## epn2 (Epsin 2), Danio rerio [E7EYW2]

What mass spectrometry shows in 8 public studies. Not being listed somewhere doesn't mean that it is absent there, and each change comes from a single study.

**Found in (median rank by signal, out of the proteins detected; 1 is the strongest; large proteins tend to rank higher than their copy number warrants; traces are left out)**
• larval trunk: no. 1200 of 5700 (1 study)
• PAC2 cells: no. 2000 of 6400 (1 study)
• endothelial cells: no. 1100 of 2000 (1 study)
• larva: no. 2700 of 6000 (1 study)
• embryo: no. 3300 of 7700 (1 study)
• atrium: no. 2800 of 5300 (1 study)
• ventricle: no. 2800 of 5000 (1 study)
• sperm: no. 2800 of 4700 (1 study)
• liver: no. 3300 of 5200 (1 study)

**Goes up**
• day 28 (late stationary phase) vs day 4 (early exponential phase) [zebrafish PAC2 embryonic cell line cultured cells]: 1.6x (n=3)